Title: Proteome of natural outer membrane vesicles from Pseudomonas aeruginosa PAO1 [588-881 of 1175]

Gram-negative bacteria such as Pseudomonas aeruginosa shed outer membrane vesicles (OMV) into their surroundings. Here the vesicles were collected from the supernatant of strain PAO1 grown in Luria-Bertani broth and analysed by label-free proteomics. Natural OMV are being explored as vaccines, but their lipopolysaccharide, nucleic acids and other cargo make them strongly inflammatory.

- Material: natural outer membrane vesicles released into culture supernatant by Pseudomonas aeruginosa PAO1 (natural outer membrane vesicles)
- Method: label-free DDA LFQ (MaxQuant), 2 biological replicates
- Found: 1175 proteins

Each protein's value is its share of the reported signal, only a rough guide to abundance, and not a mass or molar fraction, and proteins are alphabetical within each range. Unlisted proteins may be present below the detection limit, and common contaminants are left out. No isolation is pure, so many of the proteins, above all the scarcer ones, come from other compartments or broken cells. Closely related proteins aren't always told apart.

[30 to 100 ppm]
Gene,Accession,Name
accD,Q9HZA7,Acetyl-coenzyme A carboxylase carboxyl transferase subunit beta
aguA,Q9I6J9,Agmatine deiminase
amgK,Q9I5U1,N-acetylmuramate/N-acetylglucosamine kinase
aotP,O30506,Arginine/ornithine transport ATP-binding protein AotP
aspC,P72173,Aspartate aminotransferase
betA,Q9HTJ2,Oxygen-dependent choline dehydrogenase
bkdA1,Q9I1M2,2-oxoisovalerate dehydrogenase subunit alpha
ccoQ2,E1JGJ7,"Cytochrome c oxidase, cbb3-type, CcoQ subunit"
clpB,Q9HVN5,Chaperone protein ClpB
clpP1,Q9I2U1,ATP-dependent Clp protease proteolytic subunit 1
codA,Q9I680,Cytosine deaminase
cspD,Q9I0L6,Cold shock-like protein CspD
dnaJ,Q9HV44,Chaperone protein DnaJ
dsbD1,Q9HUW5,Thiol:disulfide interchange protein DsbD 1
etfA,Q9HZP7,Electron transfer flavoprotein subunit alpha
fadA,Q9HZJ3,3-ketoacyl-CoA thiolase
fdnG,Q14T72,"Formate dehydrogenase-O, major subunit"
ffh,Q9HXP8,Signal recognition particle protein
gap,P27726,Glyceraldehyde-3-phosphate dehydrogenase
glmS,Q9HT25,Glutamine--fructose-6-phosphate aminotransferase [isomerizing]
grpE,Q9HV42,Protein GrpE
guaA,Q9HXM6,GMP synthase [glutamine-hydrolyzing]
gyrA,P48372,DNA gyrase subunit A
hisC1,Q9HVX0,Histidinol-phosphate aminotransferase 1
hisG,Q9HVW8,ATP phosphoribosyltransferase
hslU,Q9HUC5,ATP-dependent protease ATPase subunit HslU
ispB,Q9HVL5,Octaprenyl diphosphate synthase
lldD,Q9HV37,L-lactate dehydrogenase
lpxA,Q9X6P4,Acyl-[acyl-carrier-protein]--UDP-N-acetylglucosamine O-acyltransferase
lysA,P19572,Diaminopimelate decarboxylase
lysP,Q9HVG3,Lysine-specific permease
motB,Q9HUL2,Chemotaxis protein MotB
mreC,Q9HVU1,Cell shape-determining protein MreC
nuoL,Q9I0J1,NADH-quinone oxidoreductase subunit L
nuoN,Q9I0I9,NADH-quinone oxidoreductase subunit N
PA0040,Q9I792,POTRA domain-containing protein
PA0064,Q9I768,Transmembrane protein
PA0156,Q9I6X6,Probable Resistance-Nodulation-Cell Division (RND) efflux membrane fusion protein
PA0309,Q9I6I2,DUF2059 domain-containing protein
PA0388,Q9I6A7,DUF4426 domain-containing protein
PA0460,Q9I658,DUF2780 domain-containing protein
PA0461,Q9I657,Phospholipid/glycerol acyltransferase domain-containing protein
PA0629,G3XD75,Glycoside hydrolase family 19 protein
PA0634,G3XD68,Phage tail assembly chaperone
PA0642,Q9I5S4,Uncharacterized protein
PA0659,Q9I5R2,DUF805 domain-containing protein
PA0735,Q9I5J4,DUF4824 family protein
PA0745,Q9I5I4,Probable enoyl-CoA hydratase/isomerase
PA0769,Q9I5G6,DUF4845 domain-containing protein
PA1494,Q9I3L8,Mucoidy inhibitor MuiA
PA1832,Q9I2R3,Probable protease
PA2019,G3XD21,Resistance-Nodulation-Cell Division (RND) multidrug efflux membrane fusion protein
PA2119,Q9I1Z6,Alcohol dehydrogenase (Zn-dependent)
PA2252,Q9I1L7,Probable AGCS sodium/alanine/glycine symporter
PA2264,Q9I1K9,Gluconate 2-dehydrogenase subunit 3 family protein
PA2553,Q9I0T1,Probable acyl-CoA thiolase
PA2815,Q9I028,Acyl-coenzyme A dehydrogenase
PA2867,Q9HZX9,Probable chemotaxis transducer
PA2982,Q9HZM2,Biopolymer transporter ExbD
PA3020,Q9HZI6,Probable soluble lytic transglycosylase
PA3047,Q9HZG1,Probable D-alanyl-D-alanine carboxypeptidase
PA3069,Q9HZD9,Uncharacterized protein
PA3185,Q9HZ52,Putative glucose-6-phosphate 1-epimerase
PA3214,Q9HZ26,ABC-type transport auxiliary lipoprotein component domain-containing protein
PA3267,Q9HYX4,Phospholipid/glycerol acyltransferase domain-containing protein
PA3317,Q9HYS7,Outer membrane lipoprotein
PA3340,Q9HYQ5,FimV N-terminal domain-containing protein
PA3575,Q9HY45,Cytochrome b561 bacterial/Ni-hydrogenase domain-containing protein
PA3798,Q9HXJ9,Probable aminotransferase
PA3804,Q9HXJ3,HTH cro/C1-type domain-containing protein
PA4352,Q9HW49,UspA domain-containing protein
PA4361,Q9HW40,Probable oxidoreductase
PA4492,Q9HVS9,DUF2135 domain-containing protein
PA4505,Q9HVR6,ABC-type dipeptide transporter
PA4718,Q9HV80,SecDF P1 head subdomain domain-containing protein
PA4851,Q9HUW2,Zinc finger/thioredoxin putative domain-containing protein
PA5001,Q9HUG4,Spore protein YkvP/CgeB glycosyl transferase-like domain-containing protein
PA5006,Q9HUF9,Serine/threonine protein kinase
PA5046,Q9HUD3,NADP-dependent malic enzyme
PA5047,Q9HUD2,Peptidase M48 domain-containing protein
PA5113,Q9HU71,DUF3999 domain-containing protein
pckA,Q9HTZ7,Phosphoenolpyruvate carboxykinase (ATP)
pcnB,Q9HV72,Poly(A) polymerase I
pdxJ,Q9I5G5,Pyridoxine 5'-phosphate synthase
potA2,Q9HY19,Spermidine/putrescine import ATP-binding protein PotA 2
ppa,Q9HWZ6,Inorganic pyrophosphatase
psd,Q9HUK8,Phosphatidylserine decarboxylase proenzyme
pstS,G3XDA8,Phosphate-binding protein PstS
rmlB,Q9HU24,"dTDP-glucose 4,6-dehydratase"
rmlD,Q9HU23,dTDP-4-dehydrorhamnose reductase
rplL,Q9HWC8,Large ribosomal subunit protein bL12
spoT,Q9HTM0,"guanosine-3',5'-bis(diphosphate) 3'-diphosphatase"
spuC,Q9I6J2,Putrescine--pyruvate aminotransferase
spuD,Q9I6J1,Putrescine-binding periplasmic protein SpuD
spuF,Q9I6I9,Spermidine/putrescine import ATP-binding protein PotA
thiO,P33642,Glycine oxidase
tonB,Q51368,Protein TonB
uvrA,Q9HWG0,UvrABC system protein A

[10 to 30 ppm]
Gene name,Accession,Protein
adhC,Q9HY01,S-(hydroxymethyl)glutathione dehydrogenase
ahpC,Q9I6Z3,Alkyl hydroperoxide reductase C
algU,Q06198,RNA polymerase sigma-H factor
amgS,Q9HTZ0,histidine kinase
argA,P22567,Amino-acid acetyltransferase
bauA,Q9I700,Beta-alanine--pyruvate aminotransferase
bauC,Q9I702,Malonate-semialdehyde dehydrogenase
bioA,Q9I693,Adenosylmethionine-8-amino-7-oxononanoate aminotransferase
braF,P21629,High-affinity branched-chain amino acid transport ATP-binding protein BraF
ccmE,Q9I3N3,Cytochrome c-type biogenesis protein CcmE
cheR1,O87131,Chemotaxis protein methyltransferase 1
clpA,Q9I0L8,ATP-binding protease component ClpA
clpV1,Q9I742,AAA+ ATPase ClpV1
coaE,Q9HVP8,Dephospho-CoA kinase
copI,Q9I036,Copper-resistant cuproprotein CopI
cycB,Q9HTQ4,Cytochrome c5
cyoA,Q9I427,Cytochrome bo(3) ubiquinol oxidase subunit 2
cysA,Q9I6L0,Sulfate/thiosulfate import ATP-binding protein CysA
cysP,Q9I3L9,Thiosulfate-binding protein
czcC,Q9I0W0,Outer membrane protein CzcC
dnaA,Q9I7C5,Chromosomal replication initiator protein DnaA
dnaE,Q9HXZ1,DNA polymerase III subunit alpha
dsbA,P0C2B2,Thiol:disulfide interchange protein DsbA
dsbE,Q9I3N1,Thiol:disulfide interchange protein DsbE
dxr,Q9KGU6,1-deoxy-D-xylulose 5-phosphate reductoisomerase
fleQ,G3XCV0,Transcriptional regulator FleQ
fliF,Q51463,Flagellar M-ring protein
folE2,Q9I351,GTP cyclohydrolase 1 2
fruA,Q9HY57,protein-N(pi)-phosphohistidine--D-fructose phosphotransferase
ftsA,P47203,Cell division protein FtsA
ftsB,Q9HXZ6,Cell division protein FtsB
ftsK,Q9I0M3,DNA translocase FtsK
ftsQ,G3XDA7,Cell division protein FtsQ
fumC1,Q9I587,Fumarate hydratase class II 1
galU,Q9I291,UTP--glucose-1-phosphate uridylyltransferase
gcdH,Q9I671,glutaryl-CoA dehydrogenase (ETF)
gcvT2,Q9I140,aminomethyltransferase
glmM,Q9HV50,Phosphoglucosamine mutase
glpK2,Q51390,Glycerol kinase 2
gltP,Q9HT91,Probable proton/glutamate-aspartate symporter
glyS,Q9I7B8,Glycine--tRNA ligase beta subunit
hemE,P95458,Uroporphyrinogen decarboxylase
hemH,Q9HVD7,Ferrochelatase
hisH1,Q9HU42,Imidazole glycerol phosphate synthase subunit HisH 1
hitA,Q9HVA8,Ferric iron-binding periplasmic protein HitA
hupA,Q9HTL0,DNA-binding protein HU-alpha
ilvA1,Q9I6G0,L-threonine dehydratase
ilvD,Q9I6E0,Dihydroxy-acid dehydratase
ilvH,Q9HVA1,Acetolactate synthase small subunit
iscS,Q9HXI8,Cysteine desulfurase IscS
ispG,Q9HXJ4,4-hydroxy-3-methylbut-2-en-1-yl diphosphate synthase (flavodoxin)
kefB,Q9I4D1,Glutathione-regulated potassium-efflux system protein KefB
lipA,Q9HX25,Lipoyl synthase
lolA,Q9I0M4,Outer-membrane lipoprotein carrier protein
lptA,Q9I7C1,1-acyl-sn-glycerol-3-phosphate acyltransferase
lpxL,Q9HYZ8,Lipid A biosynthesis acyltransferase
lpxO1,Q9HVQ9,Lipopolysaccharide biosynthetic protein LpxO1
lysS,Q9HXU0,Lysine--tRNA ligase
maeA,Q9HYD5,NAD-dependent malic enzyme
metG,Q9HYC7,Methionine--tRNA ligase
metY,Q9HUE4,Homocysteine synthase
metZ,P55218,O-succinylhomoserine sulfhydrylase
miaB,Q51470,tRNA-2-methylthio-N(6)-dimethylallyladenosine synthase
migA,Q9I5M1,"Alpha-1,6-rhamnosyltransferase MigA"
mltG,Q9HZN7,Endolytic murein transglycosylase
mnmA,Q9I0L2,tRNA-specific 2-thiouridylase MnmA
moaB2,Q9HZH7,Molybdenum cofactor biosynthesis protein B
mtgA,Q9I6B7,Biosynthetic peptidoglycan transglycosylase
mucA,P38107,Sigma factor AlgU negative regulatory protein
murC,Q9HW02,UDP-N-acetylmuramate--L-alanine ligase
mutS,Q9HY08,DNA mismatch repair protein MutS
narX,G3XD66,Sensor protein
ndh,Q9HVN9,NADH dehydrogenase
nnrD,Q9HUL5,Bifunctional NAD(P)H-hydrate repair enzyme
nusA,Q9HV54,Transcription termination/antitermination protein NusA
PA0011,Q9I7B5,Probable 2-OH-lauroyltransferase
PA0020,Q9I7A7,LysM domain-containing protein
PA0049,Q9I783,Uncharacterized protein PA0049
PA0127,Q9I705,Water stress and hypersensitive response domain-containing protein
PA0157,Q9I6X5,Probable Resistance-Nodulation-Cell Division (RND) efflux membrane fusion protein
PA0389,Q9I6A6,Methionine biosynthesis protein MetW
PA0459,Q9I659,Probable ClpA/B protease ATP binding subunit
PA0588,Q9I5U9,PrkA AAA domain-containing protein
PA0640,Q9I5S6,Probable bacteriophage protein
PA0781,Q9I5F7,TonB-dependent receptor
PA0856,Q9I585,DUF2059 domain-containing protein
PA0920,Q9I537,Phosphatidylglycerol lysyltransferase
PA0943,Q9I515,Dehydrogenase
PA1014,Q9I4V9,Probable glycosyl transferase
PA1044,Q9I4T0,Copper resistance protein D domain-containing protein
PA1126,Q9I4K9,DUF4234 domain-containing protein
PA1140,Q9I4J5,Cupin type-2 domain-containing protein
PA1171,Q9I4G6,Probable transglycolase
PA1202,Q9I4D6,Probable hydrolase
PA1222,Q9I4B6,Membrane-bound lytic murein transglycosylase A
PA1305,Q9I439,Uncharacterized protein
PA1365,Q9I3X9,Probable siderophore receptor
PA1429,Q9I3R5,Probable cation-transporting P-type ATPase
PA1601,Q9I3C0,Probable aldehyde dehydrogenase
PA1608,Q9I3B3,Probable chemotaxis transducer
PA1857,Q9I2N8,DUF808 domain-containing protein
PA1913,Q9I2J1,Uncharacterized protein
PA2116,Q9I1Z9,Putative hydro-lyase PA2116
PA2483,Q9I0Z9,Luciferase-like monooxygenase
PA2527,Q9I0V6,Probable Resistance-Nodulation-Cell Division (RND) efflux transporter
PA2536,Q9I0U8,Probable phosphatidate cytidylyltransferase
PA2539,Q9I0U5,Tyrosine specific protein phosphatases domain-containing protein
PA2542,Q9I0U2,Translocation and assembly module TamB C-terminal domain-containing protein
PA2559,Q9I0S5,DUF4946 domain-containing protein
PA2582,Q9I0Q4,ProQ/FinO domain-containing protein
PA2734,Q9I0A8,Restriction endonuclease subunit S
PA2988,Q9HZL6,Lipoprotein-releasing ABC transporter permease subunit
PA2993,Q9HZL2,FAD:protein FMN transferase
PA3046,Q9HZG2,DUF469 domain-containing protein
PA3190,Q9HZ48,Probable sugar-binding periplasmic protein
PA3228,Q9HZ12,Probable ATP-binding/permease fusion ABC transporter
PA3295,Q9HYU8,Probable HIT family protein
PA3356,Q9HYP0,GS catalytic domain-containing protein
PA3402,Q9HYK2,Multidrug resistance protein MdtA-like barrel-sandwich hybrid domain-containing protein
PA3466,Q9HYE0,Probable ATP-dependent RNA helicase
PA3602,Q9HY24,Glutamate synthase domain-containing protein
PA3613,Q9HY13,Xylulose 5-phosphate/Fructose 6-phosphate phosphoketolase N-terminal domain-containing protein
PA3723,Q9HXR8,Probable FMN oxidoreductase
PA3766,Q9HXM9,Probable aromatic amino acid transporter
PA3789,G3XCX0,PepSY domain-containing protein
PA3838,Q9HXG6,Probable ATP-binding component of ABC transporter
PA3866,Q9HXE0,Pyocin protein
PA3934,Q9HX82,"Oligopeptide transporter, OPT family"
PA3958,Q9HX58,Endonuclease/exonuclease/phosphatase domain-containing protein
PA3981,Q9HX38,PhoH-like protein
PA4029,Q9HWZ8,VTT domain-containing protein
PA4115,Q9HWR5,Pyrimidine/purine nucleotide 5'-monophosphate nucleosidase
PA4233,Q9HWG1,Probable major facilitator superfamily (MFS) transporter
PA4321,Q9HW80,DUF4350 domain-containing protein
PA4434,Q9HVY1,Protein tas
PA4476,Q9HVU5,YhdP central domain-containing protein
PA4543,P33663,Purine nucleoside phosphorylase PA4543
PA4633,Q9HVF8,Probable chemotaxis transducer
PA4722,Q9HV76,Aminotransferase
PA4785,Q9HV23,Probable acyl-CoA thiolase
PA4887,Q9HUS6,Probable major facilitator superfamily (MFS) transporter
PA4907,Q9HUQ6,Probable short-chain dehydrogenase
PA5002,Q9HUG3,Uncharacterized protein
PA5003,Q9HUG2,GNAT family N-acetyltransferase
PA5075,Q9HUA8,Putative glutamine transport system permease protein GlnP
PA5076,Q9HUA7,Probable binding protein component of ABC transporter
PA5114,Q9HU70,DUF2339 domain-containing protein
PA5153,Q9HU31,Amino acid (Lysine/arginine/ornithine/histidine/octopine) ABC transporter periplasmic binding protein
PA5248,Q9HTU6,Cytochrome c domain-containing protein
PA5309,Q9HTP5,Probable oxidoreductase
PA5339,Q9HTL9,RidA family protein
PA5343,Q9HTL5,NAD-dependent epimerase/dehydratase domain-containing protein
PA5412,Q9HTF2,Uncharacterized protein
PA5484,Q9HT87,histidine kinase
PA5505,Q9HT68,Probable TonB-dependent receptor
parC,Q9HUK1,DNA topoisomerase 4 subunit A
parE,Q9HUJ8,DNA topoisomerase 4 subunit B
pctA,G3XD24,Methyl-accepting chemotaxis protein PctA
pctC,Q9HW93,Methyl-accepting chemotaxis protein PctC
pheT,Q9I0A4,Phenylalanine--tRNA ligase beta subunit
pilE,G3XD43,Type IV pilus non-core minor pilin PilE
plsB,Q9HXW7,Glycerol-3-phosphate acyltransferase
ppk,P0DP44,Polyphosphate kinase
prmB,Q9I347,Ribosomal protein uL3 glutamine methyltransferase
proA,Q9HX20,Gamma-glutamyl phosphate reductase
pstA,Q9HTJ5,Phosphate transport system permease protein PstA
purB,Q9I0K9,Adenylosuccinate lyase
purC,Q9I4W0,Phosphoribosylaminoimidazole-succinocarboxamide synthase
rapA,Q9HYT6,RNA polymerase-associated protein RapA
rdgC,Q9HYX7,Recombination-associated protein RdgC
relA,Q9I524,GTP pyrophosphokinase
retS,Q9HUV7,histidine kinase
rnpA,Q9HT05,Ribonuclease P protein component
rph,P50597,Ribonuclease PH
rpmA,Q9HVL7,Large ribosomal subunit protein bL27
rsmC,Q9HVG4,Ribosomal RNA small subunit methyltransferase C
rtcA,Q9HVJ9,RNA 3'-terminal phosphate cyclase
smpB,Q9HV40,SsrA-binding protein
speC,Q9HVQ3,ornithine decarboxylase
speE2,Q9HV34,Polyamine aminopropyltransferase 2
speH,Q9HV35,S-adenosylmethionine decarboxylase proenzyme
sseA,Q9I452,Probable 3-mercaptopyruvate sulfurtransferase
sspA,Q9HVY7,Stringent starvation protein A
tal,Q9I047,Transaldolase
thrC,P29363,Threonine synthase
tssF1,Q9I744,Type VI secretion system component TssF1
ubiB,Q9HUB8,Probable protein kinase UbiB
ubiD,Q9HTV3,3-octaprenyl-4-hydroxybenzoate carboxy-lyase
ubiG,Q9HZ63,Ubiquinone biosynthesis O-methyltransferase
ubiH,Q9HTW7,UbiH protein
vfr,P55222,cAMP-activated global transcriptional regulator Vfr
vgrG1c/vgrG1b,Q9I0F3,Type VI secretion system spike protein VgrG1c
wbpB,G3XD23,UDP-N-acetyl-2-amino-2-deoxy-D-glucuronate oxidase
wbpH,G3XD85,Probable glycosyltransferase WbpH
wbpJ,Q9HZ80,Probable glycosyl transferase WbpJ
zapE,Q9HVX7,Cell division protein ZapE